## Danio rerio tubb1, Tubulin beta chain

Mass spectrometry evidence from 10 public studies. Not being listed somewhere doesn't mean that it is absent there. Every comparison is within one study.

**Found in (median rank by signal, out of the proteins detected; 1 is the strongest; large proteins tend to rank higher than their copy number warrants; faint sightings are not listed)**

• PAC2 cells	rank 17 of 6400 (1 study)
• telencephalon	rank 24 of 700 (1 study)
• medulla oblongata	rank 43 of 580 (1 study)
• tectum and habenula	rank 81 of 720 (1 study)
• eye	rank 140 of 560 (1 study)
• larval trunk	rank 590 of 5700 (1 study)
• endothelial cells	rank 350 of 2000 (1 study)
• atrium	rank 690 of 5300 (1 study)
• heart	rank 380 of 1200 (1 study)
• ventricle	rank 1600 of 5000 (1 study)
• sperm	rank 2800 of 4700 (1 study)
• liver	rank 3100 of 5200 (1 study)

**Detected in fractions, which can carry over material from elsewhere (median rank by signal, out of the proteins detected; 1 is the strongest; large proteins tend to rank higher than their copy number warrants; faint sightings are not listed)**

• lens, cortex	rank 320 of 1600 (1 study)
• lens, nucleus	rank 380 of 1500 (1 study)

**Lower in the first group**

• zebrafish PAC2 embryonic cell line cultured cells; day 18 (early stationary phase) vs day 7 (mid-exponential phase): 1.5-fold (n=3)